PA14_19020 (Uncharacterized protein), Pseudomonas aeruginosa

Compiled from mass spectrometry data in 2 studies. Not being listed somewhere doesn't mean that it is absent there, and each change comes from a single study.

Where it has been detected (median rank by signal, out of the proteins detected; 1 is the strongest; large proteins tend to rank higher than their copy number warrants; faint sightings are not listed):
cultured cells [no. 1700 of 2800 (1 study)]

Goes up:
nutrient-replete growth vs 48 h nitrogen starvation — Pseudomonas aeruginosa UCBPP-PA14 cells in MOPS minimal medium — 8.3× (n=4)

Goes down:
24 h carbon starvation (after nitrogen starvation) vs 48 h nitrogen starvation — Pseudomonas aeruginosa UCBPP-PA14 cells in MOPS minimal medium — 5.5× (n=4)